Title: Ischemia-reperfusion injury versus sham surgery in kidneys of male mice on a methionine-deprived diet

Male mice were fed a short-term diet lacking methionine, which lowers kidney S-adenosylmethionine, before undergoing renal ischemia-reperfusion injury or sham surgery. Ischemia-reperfusion injury temporarily cuts and then restores kidney blood flow and is a leading cause of acute kidney injury.

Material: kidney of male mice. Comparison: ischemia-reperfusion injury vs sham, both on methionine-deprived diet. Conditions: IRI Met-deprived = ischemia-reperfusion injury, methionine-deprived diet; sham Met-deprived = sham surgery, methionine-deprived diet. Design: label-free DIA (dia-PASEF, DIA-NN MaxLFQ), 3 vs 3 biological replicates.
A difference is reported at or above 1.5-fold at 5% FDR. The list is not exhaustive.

Of 5718 proteins tested, 241 were higher and 109 lower in “IRI Met-deprived” than in “sham Met-deprived”.

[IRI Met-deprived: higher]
Saa1 [P05366]: 58×, 3/3 agree; Lcn2 [P11672]: 34×, 3/3 agree; Hp [Q61646]: 31×, 3/3 agree; Saa2 [P05367]: 21×, 3/3 agree; Krt20 [Q9D312]: 14×, 3/3 agree; Serpina3n [Q91WP6]: 13×, 3/3 agree; Srxn1 [Q9D975]: 6.9×, 3/3 agree; Mup3 [P04939]: 6.3×, 3/3 agree.
Chil3 [O35744]: 6.2×, 3/3 agree; Hmox1 [P14901]: 6.1×, 3/3 agree; Cyp24a1 [Q64441]: 5.9×, 3/3 agree; Mup20 [Q5FW60]: 5.7×, 3/3 agree; Mup18/Mup6/Mup11 [A2BIM8]: 5.6×, 3/3 agree; Itih4 [A6X935]: 5.6×, 3/3 agree; S100a9 [P31725]: 4.9×, 3/3 agree; Plin2 [P43883]: 4.4×, 3/3 agree.
Apcs [P12246]: 4.4×, 3/3 agree; Agt [P11859]: 3.9×, 3/3 agree; Fga [E9PV24]: 3.8×, 3/3 agree; Mt2 [P02798]: 3.8×, 3/3 agree; Abcb9 [Q9JJ59]: 3.5×, 2/2 agree; Sema3c [Q62181]: 3.5×, 3/3 agree; Alas1 [Q8VC19]: 3.5×, 3/3 agree; Fgg [Q8VCM7]: 3.5×, 3/3 agree.
Nnt [Q61941]: 3.4×, 3/3 agree; Qsox1 [Q8BND5]: 3.4×, 3/3 agree; Ltf [P08071]: 3.4×, 3/3 agree; Ang [P21570]: 3.4×, 3/3 agree; Pros1 [Q08761]: 3.4×, 3/3 agree; Fgb [Q8K0E8]: 3.3×, 3/3 agree; Hmgcs2 [P54869]: 3.1×, 3/3 agree; Acsl4 [Q9QUJ7]: 3.1×, 3/3 agree.
Serpina3m [Q03734]: 3×, 3/3 agree; Itih3 [Q61704]: 2.9×, 3/3 agree; Adamts1 [P97857]: 2.9×, 3/3 agree; Fetub [Q9QXC1]: 2.9×, 3/3 agree; Fdft1 [P53798]: 2.9×, 3/3 agree; Ngp [O08692]: 2.8×, 3/3 agree; Pdk4 [O70571]: 2.8×, 3/3 agree; Cbr3 [Q8K354]: 2.7×, 3/3 agree.
Msmo1 [Q9CRA4]: 2.7×, 3/3 agree; Amy1 [P00687]: 2.7×, 3/3 agree; A4galt [Q67BJ4]: 2.7×, 3/3 agree; Hpx [Q91X72]: 2.7×, 3/3 agree; Arg2 [O08691]: 2.6×, 3/3 agree; Lgals3 [P16110]: 2.6×, 3/3 agree; Cryab [P23927]: 2.6×, 3/3 agree; Pcolce [Q61398]: 2.6×, 3/3 agree.
Flnc [Q8VHX6]: 2.5×, 3/3 agree; Sparc [P07214]: 2.5×, 3/3 agree; Ambp [Q07456]: 2.5×, 3/3 agree; Fabp1 [P12710]: 2.5×, 3/3 agree; Vtn [P29788]: 2.5×, 3/3 agree; Aasdhppt [Q9CQF6]: 2.4×, 3/3 agree; Tnc [Q80YX1]: 2.4×, 3/3 agree; Nsa2 [Q9CR47]: 2.4×, 3/3 agree.
Loxl2 [P58022]: 2.3×, 3/3 agree; Cetn3 [O35648]: 2.3×, 3/3 agree; Hmgcr [Q01237]: 2.3×, 3/3 agree; Krt8 [P11679]: 2.3×, 3/3 agree; Zfp36l1 [P23950]: 2.2×, 3/3 agree; Sfn [O70456]: 2.2×, 3/3 agree; Thbs4 [Q9Z1T2]: 2.2×, 3/3 agree; Tgfbr1 [Q64729]: 2.2×, 3/3 agree.
Ctps1 [P70698]: 2.2×, 3/3 agree; Crp [P14847]: 2.1×, 3/3 agree; Sphk1 [Q8CI15]: 2.1×, 3/3 agree; Cpb2 [Q9JHH6]: 2.1×, 3/3 agree; C3 [P01027]: 2.1×, 3/3 agree; Clu [Q06890]: 2.1×, 3/3 agree; Apoa4 [P06728]: 2.1×, 3/3 agree; Scgb1a1 [Q06318]: 2.1×, 3/3 agree.
Aldh1a7 [O35945]: 2.1×, 3/3 agree; Adgre5 [Q9Z0M6]: 2.1×, 3/3 agree; Rell1 [Q8K2J7]: 2.1×, 3/3 agree; Asns [Q61024]: 2.1×, 3/3 agree; Tfrc [Q62351]: 2.1×, 3/3 agree; Tmed3 [Q78IS1]: 2.1×, 3/3 agree; Retnlg [Q8K426]: 2.1×, 3/3 agree; Cldn4 [O35054]: 2×, 3/3 agree.
Ldlr [P35951]: 2×, 3/3 agree; Sting1 [Q3TBT3]: 2×, 3/3 agree; Gc [P21614]: 2×, 3/3 agree; Taf5l [Q91WQ5]: 2×, 3/3 agree; Ifitm3 [Q9CQW9]: 2×, 3/3 agree; Cd44 [P15379]: 2×, 3/3 agree; Sema7a [Q9QUR8]: 2×, 3/3 agree; Pom121 [Q8K3Z9]: 2×, 3/3 agree.
Alkbh6 [Q8K2U2]: 2×, 3/3 agree; Serpinf1 [P97298]: 2×, 3/3 agree; Ncs1 [Q8BNY6]: 2×, 3/3 agree; Serpina3k [P07759]: 2×, 3/3 agree; Plg [P20918]: 1.9×, 3/3 agree; P4ha1 [Q60715]: 1.9×, 3/3 agree; Cst3 [P21460]: 1.9×, 3/3 agree; Iap [P03975]: 1.9×, 3/3 agree.
Cfb [P04186]: 1.9×, 3/3 agree; Pla2g7 [Q60963]: 1.9×, 3/3 agree; Slc38a3 [Q9DCP2]: 1.9×, 3/3 agree; Serpina10 [Q8R121]: 1.9×, 3/3 agree; Myo9a [Q8C170]: 1.9×, 2/2 agree; Aldh3b1 [Q80VQ0]: 1.8×, 3/3 agree; Pklr [P53657]: 1.8×, 3/3 agree; Tpt1 [P63028]: 1.8×, 3/3 agree.
Mfsd10 [Q9D2V8]: 1.8×, 3/3 agree; Swi5 [Q8K3D3]: 1.8×, 3/3 agree; Hspb1 [P14602]: 1.8×, 3/3 agree; Sqle [P52019]: 1.8×, 3/3 agree; Bop1 [P97452]: 1.8×, 3/3 agree; Tsr1 [Q5SWD9]: 1.8×, 3/3 agree; Rnf11 [Q9QYK7]: 1.8×, 3/3 agree; Plod3 [Q9R0E1]: 1.8×, 3/3 agree.
Cttnbp2nl [Q99LJ0]: 1.8×, 3/3 agree; Habp2 [Q8K0D2]: 1.8×, 3/3 agree; Pes1 [Q9EQ61]: 1.8×, 3/3 agree; Psat1 [Q99K85]: 1.8×, 3/3 agree; Mcl1 [P97287]: 1.7×, 3/3 agree; Mkln1 [O89050]: 1.7×, 3/3 agree; Slc25a25 [A2ASZ8]: 1.7×, 3/3 agree; Akap12 [Q9WTQ5]: 1.7×, 3/3 agree.
Lyrm4 [Q8K215]: 1.7×, 3/3 agree; Edrf1 [Q6GQV7]: 1.7×, 3/3 agree; Tubb6 [Q922F4]: 1.7×, 3/3 agree; Ampd3 [O08739]: 1.7×, 3/3 agree; Rbp4 [Q00724]: 1.7×, 3/3 agree; Ddx49 [Q4FZF3]: 1.7×, 3/3 agree; Serpinh1 [P19324]: 1.7×, 3/3 agree; Ccdc97 [Q9DBT3]: 1.7×, 3/3 agree.
Cfh [P06909]: 1.7×, 3/3 agree; Plod1 [Q9R0E2]: 1.7×, 3/3 agree; Serpina1a/Serpina1c [P07758]: 1.7×, 3/3 agree; Rbm28 [Q8CGC6]: 1.7×, 3/3 agree; Tmem43 [Q9DBS1]: 1.7×, 3/3 agree; Fth1 [P09528]: 1.7×, 3/3 agree; C8g [Q8VCG4]: 1.7×, 3/3 agree; Rtkn [Q8C6B2]: 1.7×, 3/3 agree.
Bysl [O54825]: 1.7×, 3/3 agree; Cyp2a5 [P20852]: 1.7×, 3/3 agree; Wdr43 [Q6ZQL4]: 1.7×, 3/3 agree; Nmt2 [O70311]: 1.7×, 3/3 agree; Sqstm1 [Q64337]: 1.7×, 3/3 agree; Apob [E9Q414]: 1.7×, 3/3 agree; Nat8f2 [Q8CHQ9]: 1.7×, 3/3 agree; Mvp [Q9EQK5]: 1.7×, 3/3 agree.
Dnmt1 [P13864]: 1.6×, 3/3 agree; Fn1 [P11276]: 1.6×, 3/3 agree; Lsg1 [Q3UM18]: 1.6×, 3/3 agree; Itgb6 [Q9Z0T9]: 1.6×, 3/3 agree; Noc2l [Q9WV70]: 1.6×, 3/3 agree; Slc12a4 [Q9JIS8]: 1.6×, 3/3 agree; H6pd [Q8CFX1]: 1.6×, 3/3 agree; Smtnl2 [Q8CI12]: 1.6×, 3/3 agree.
C8a [Q8K182]: 1.6×, 3/3 agree; Utp18 [Q5SSI6]: 1.6×, 3/3 agree; Mup17 [B5X0G2]: 1.6×, 3/3 agree; C8b [Q8BH35]: 1.6×, 3/3 agree; Aldh18a1 [Q9Z110]: 1.6×, 3/3 agree; Cib1 [Q9Z0F4]: 1.6×, 3/3 agree; Tmem176b [Q9R1Q6]: 1.6×, 3/3 agree; C1qb [P14106]: 1.6×, 3/3 agree.
Fam177a1 [Q8BR63]: 1.6×, 3/3 agree; Sytl2 [Q99N50]: 1.6×, 3/3 agree; Riox2 [Q8CD15]: 1.6×, 3/3 agree; Rarres2 [Q9DD06]: 1.6×, 3/3 agree; Txndc12 [Q9CQU0]: 1.6×, 3/3 agree; Slco2a1 [Q9EPT5]: 1.6×, 3/3 agree; Rpusd4 [Q9CWX4]: 1.6×, 3/3 agree; Pfdn5 [Q9WU28]: 1.6×, 3/3 agree.
Psmb10 [O35955]: 1.6×, 3/3 agree; Serpina1b [P22599]: 1.6×, 3/3 agree; Gdpd1 [Q9CRY7]: 1.6×, 3/3 agree; Myd88 [P22366]: 1.6×, 3/3 agree; Stat3 [P42227]: 1.6×, 3/3 agree; Vti1b [O88384]: 1.6×, 3/3 agree; Eppk1 [Q8R0W0]: 1.6×, 3/3 agree; Rbm19 [Q8R3C6]: 1.6×, 3/3 agree.
Tmcc3 [Q8R310]: 1.6×, 3/3 agree; Kctd10 [Q922M3]: 1.6×, 3/3 agree; Ddx56 [Q9D0R4]: 1.6×, 3/3 agree; Prepl [Q8C167]: 1.6×, 3/3 agree; Efhd2 [Q9D8Y0]: 1.6×, 3/3 agree; Wls [Q6DID7]: 1.6×, 3/3 agree; Fem1b [Q9Z2G0]: 1.6×, 3/3 agree; Wdr46 [Q9Z0H1]: 1.6×, 3/3 agree.
Cd14 [P10810]: 1.6×, 3/3 agree; Eif2ak2 [Q03963]: 1.6×, 3/3 agree; Irf6 [P97431]: 1.6×, 3/3 agree; Slc25a24 [Q8BMD8]: 1.6×, 3/3 agree; Serpina1e [Q00898]: 1.6×, 3/3 agree; Fxyd2 [Q04646]: 1.6×, 3/3 agree; Elovl7 [Q9D2Y9]: 1.6×, 3/3 agree; Atp13a3 [Q5XF89]: 1.6×, 3/3 agree.
Pdcd11 [Q6NS46]: 1.6×, 3/3 agree; Far1 [Q922J9]: 1.6×, 3/3 agree; Ipo7 [Q9EPL8]: 1.6×, 3/3 agree; Cyp4a12a [Q91WL5]: 1.5×, 3/3 agree; Trim47 [Q8C0E3]: 1.5×, 3/3 agree; Tacstd2 [Q8BGV3]: 1.5×, 3/3 agree; Itfg1 [Q99KW9]: 1.5×, 3/3 agree; Mogat1 [Q91ZV4]: 1.5×, 3/3 agree.
Igfbp5 [Q07079]: 1.5×, 3/3 agree; Rpl7 [P14148]: 1.5×, 3/3 agree; Mcm4 [P49717]: 1.5×, 3/3 agree; Mfap3l [Q9D3X9]: 1.5×, 3/3 agree; Rpl35 [Q6ZWV7]: 1.5×, 3/3 agree; Plau [P06869]: 1.5×, 3/3 agree; C4b [P01029]: 1.5×, 3/3 agree; Thbs1 [P35441]: 1.5×, 3/3 agree.
Ddx21 [Q9JIK5]: 1.5×, 3/3 agree; Hnrnpdl [Q9Z130]: 1.5×, 3/3 agree; Utp6 [Q8VCY6]: 1.5×, 3/3 agree; Dhx32 [Q8BZS9]: 1.5×, 3/3 agree; Wdr12 [Q9JJA4]: 1.5×, 3/3 agree; Colgalt1 [Q8K297]: 1.5×, 3/3 agree; Plec [Q9QXS1]: 1.5×, 3/3 agree; B4galt1 [P15535]: 1.5×, 3/3 agree.
Paqr5 [Q9DCU0]: 1.5×, 3/3 agree; Rbm45 [Q8BHN5]: 1.5×, 3/3 agree; Ptgis [O35074]: 1.5×, 3/3 agree; S100a16 [Q9D708]: 1.5×, 3/3 agree; Fndc3b [Q6NWW9]: 1.5×, 3/3 agree; Serping1 [P97290]: 1.5×, 3/3 agree; Itih2 [Q61703]: 1.5×, 3/3 agree; Gpat3 [Q8C0N2]: 1.5×, 3/3 agree.
Lims2 [Q91XD2]: 1.5×, 3/3 agree; Cbl [P22682]: 1.5×, 3/3 agree.

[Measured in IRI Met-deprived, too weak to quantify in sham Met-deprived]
Reg3b [P35230]: 3/3 replicates; Aldh1a2 [Q62148]: 3/3 replicates; Havcr1 [Q5QNS5]: 3/3 replicates; Fgl1 [Q71KU9]: 3/3 replicates; Jund [P15066]: 3/3 replicates; Elane [Q3UP87]: 3/3 replicates; Myl11 [P97457]: 3/3 replicates; Kpna2 [P52293]: 3/3 replicates; Tor2a [Q8R1J9]: 3/3 replicates.
Ccn1 [P18406]: 3/3 replicates; Serpine1 [P22777]: 3/3 replicates; Mpo [P11247]: 3/3 replicates; Parp14 [Q2EMV9]: 3/3 replicates; Ctsg [P28293]: 3/3 replicates; Sftpb [P50405]: 3/3 replicates.

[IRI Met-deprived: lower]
Triap1 [Q9D8Z2]: 4.4×, 2/2 agree; Ndufv3 [Q8BK30]: 4.3×, 3/3 agree; Atp5pf [P97450]: 3.4×, 3/3 agree; Coa5 [Q99M07]: 3.2×, 3/3 agree; Basp1 [Q91XV3]: 2.7×, 3/3 agree; Psap [Q61207]: 2.7×, 3/3 agree; Arpp19 [P56212]: 2.6×, 3/3 agree; Ppp1r1a [Q9ERT9]: 2.5×, 3/3 agree; Ttc36 [Q8VBW8]: 2.4×, 3/3 agree; Fau [P62862]: 2.4×, 2/2 agree; Creld2 [Q9CYA0]: 2.4×, 3/3 agree; Fam107b [Q3TGF2]: 2.3×, 3/3 agree; Pcnp [Q6P8I4]: 2.3×, 3/3 agree; Slc22a13 [Q6A4L0]: 2.3×, 3/3 agree; Egf [P01132]: 2.2×, 3/3 agree; Timm13 [P62075]: 2.2×, 3/3 agree; Sdhaf4 [Q8BTE0]: 2.1×, 3/3 agree; H1-5 [P43276]: 2.1×, 3/3 agree; Slco4c1 [Q8BGD4]: 2.1×, 3/3 agree; Timm8a1 [Q9WVA2]: 2.1×, 3/3 agree; Slc5a8 [Q8BYF6]: 2.1×, 3/3 agree; Mep1b [Q61847]: 2×, 3/3 agree; Slc22a7 [Q91WU2]: 2×, 3/3 agree; Cyp51a1 [Q8K0C4]: 2×, 3/3 agree; Cdc26 [Q99JP4]: 2×, 3/3 agree; Mep1a [P28825]: 2×, 3/3 agree; Atp5f1e [P56382]: 2×, 3/3 agree; Rps7 [P62082]: 2×, 3/3 agree; Napsa [O09043]: 2×, 3/3 agree.
Smim24 [Q0VG18]: 2×, 3/3 agree; Ctbs [Q8R242]: 1.9×, 3/3 agree; Ppp1r2 [Q9DCL8]: 1.9×, 3/3 agree; Cmc4 [Q61908]: 1.9×, 3/3 agree; Siae [P70665]: 1.9×, 3/3 agree; Aspg [A0JNU3]: 1.9×, 3/3 agree; Cdkn1b [P46414]: 1.9×, 3/3 agree; S100g [P97816]: 1.9×, 3/3 agree; Slc10a2 [P70172]: 1.9×, 3/3 agree; Limd2 [Q8BGB5]: 1.8×, 2/2 agree; Fam76a [Q922G2]: 1.8×, 3/3 agree; H1-0 [P10922]: 1.8×, 3/3 agree; Slc7a13 [Q91WN3]: 1.8×, 3/3 agree; Fgf1 [P61148]: 1.8×, 3/3 agree; Pdap1 [Q3UHX2]: 1.8×, 3/3 agree; Pdzk1ip1 [Q9CQH0]: 1.8×, 3/3 agree; Mtdh [Q80WJ7]: 1.8×, 3/3 agree; Timm8b [P62077]: 1.8×, 3/3 agree; Fkbp1a [P26883]: 1.8×, 3/3 agree; Col4a4 [Q9QZR9]: 1.8×, 3/3 agree; Slc3a1 [Q91WV7]: 1.7×, 3/3 agree; Eva1a [Q91WM6]: 1.7×, 3/3 agree; Pah [P16331]: 1.7×, 3/3 agree; Mapt [P10637]: 1.7×, 3/3 agree; Dnajc12 [Q9R022]: 1.7×, 3/3 agree; Cyp2c23 [E9Q5K4]: 1.7×, 3/3 agree; Acot13 [Q9CQR4]: 1.7×, 3/3 agree; Chchd5 [Q9CQP3]: 1.7×, 3/3 agree; Tk2 [Q9R088]: 1.7×, 3/3 agree.
Pde1a [Q61481]: 1.7×, 3/3 agree; Gpc4 [P51655]: 1.7×, 3/3 agree; Pigr [O70570]: 1.7×, 3/3 agree; Rab5a [Q9CQD1]: 1.7×, 3/3 agree; Pecr [Q99MZ7]: 1.7×, 3/3 agree; Ift80 [Q8K057]: 1.6×, 3/3 agree; Gpld1 [O70362]: 1.6×, 3/3 agree; Ttc33 [Q9D6K7]: 1.6×, 3/3 agree; Acox2 [Q9QXD1]: 1.6×, 3/3 agree; Slc22a8 [O88909]: 1.6×, 3/3 agree; Cndp1 [Q8BUG2]: 1.6×, 3/3 agree; Gys2 [Q8VCB3]: 1.6×, 3/3 agree; Ca1 [P13634]: 1.6×, 3/3 agree; Rheb [Q921J2]: 1.6×, 3/3 agree; Rps29 [P62274]: 1.6×, 3/3 agree; Cth [Q8VCN5]: 1.6×, 3/3 agree; Acadsb [Q9DBL1]: 1.6×, 3/3 agree; Gpm6a [P35802]: 1.6×, 3/3 agree; Folr1 [P35846]: 1.6×, 3/3 agree; Nmrk1 [Q91W63]: 1.6×, 3/3 agree; Cyp2d9 [P11714]: 1.6×, 3/3 agree; Park7 [Q99LX0]: 1.6×, 3/3 agree; Glul [P15105]: 1.6×, 3/3 agree; Cyp2j5 [O54749]: 1.6×, 3/3 agree; Cggbp1 [Q8BHG9]: 1.6×, 3/3 agree; Uqcrh [P99028]: 1.6×, 3/3 agree; Hpd [P49429]: 1.6×, 3/3 agree; Yif1b [Q9CX30]: 1.6×, 3/3 agree; Etnppl [Q8BWU8]: 1.6×, 3/3 agree.
Slc22a19 [Q8VCA0]: 1.6×, 3/3 agree; COA4 [Q8BT51]: 1.6×, 2/2 agree; Mtpap [Q9D0D3]: 1.6×, 3/3 agree; Cyp7b1 [Q60991]: 1.6×, 3/3 agree; Map2k6 [P70236]: 1.6×, 3/3 agree; Atp6v1g3 [Q8BMC1]: 1.6×, 3/3 agree; Tcof1 [O08784]: 1.6×, 3/3 agree; Neu1 [O35657]: 1.6×, 3/3 agree; Gaa [P70699]: 1.6×, 3/3 agree; Hao2 [Q9NYQ2]: 1.6×, 3/3 agree; Serpina6 [Q06770]: 1.5×, 3/3 agree; Lzts3 [A2AHG0]: 1.5×, 3/3 agree; Cbx1 [P83917]: 1.5×, 3/3 agree; Ndufb9 [Q9CQJ8]: 1.5×, 3/3 agree; Cox5b [P19536]: 1.5×, 3/3 agree; Slc25a16 [Q8C0K5]: 1.5×, 3/3 agree; Rpl29 [P47915]: 1.5×, 3/3 agree; Pdcd4 [Q61823]: 1.5×, 3/3 agree; Slc23a1 [Q9Z2J0]: 1.5×, 3/3 agree; Npr3 [P70180]: 1.5×, 3/3 agree; Clec3b [P43025]: 1.5×, 3/3 agree; Cbx5 [Q61686]: 1.5×, 3/3 agree.

Increases include acute-phase and injury proteins such as serum amyloid A, Lcn2, haptoglobin and Serpina3n, with Havcr1 (Kim-1), Reg3b, myeloperoxidase and neutrophil elastase detected only after injury. Several decreases in small acidic and mitochondrial proteins come from unusually high levels in the sham animals on this diet rather than from a fall caused by injury. Plasma and neutrophil proteins contribute to the rise because of inflammation and vascular leak.